Title: PNP Inosine-guanosine phosphorylase in Gasterosteus aculeatus

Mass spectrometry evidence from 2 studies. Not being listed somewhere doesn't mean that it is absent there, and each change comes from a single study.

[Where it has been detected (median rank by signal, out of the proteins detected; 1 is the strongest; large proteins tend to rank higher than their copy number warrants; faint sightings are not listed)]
• body cavity fluid [rank 78 of 150 (1 study)]
• body cavity fluid (Gasterosteus aculeatus with Schistocephalus solidus) [rank 130 of 180 (1 study)]
• gill [rank 340 of 1200 (1 study)]